== Glycine max MLO (MLO-like protein) ==

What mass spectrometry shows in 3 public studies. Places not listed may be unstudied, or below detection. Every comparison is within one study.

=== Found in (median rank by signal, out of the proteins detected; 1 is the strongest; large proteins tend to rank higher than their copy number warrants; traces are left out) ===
- tempeh (microbial community with Glycine max)	no. 440 of 1100 (1 study)
- radicle	no. 1100 of 3100 (1 study)
- root	no. 1700 of 5500 (1 study)

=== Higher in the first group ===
- flooding (2 days) vs non-flooded, in wild type — roots including hypocotyl of 4-day-old soybean seedlings, cultivar Enrei — 1.6x (n=3)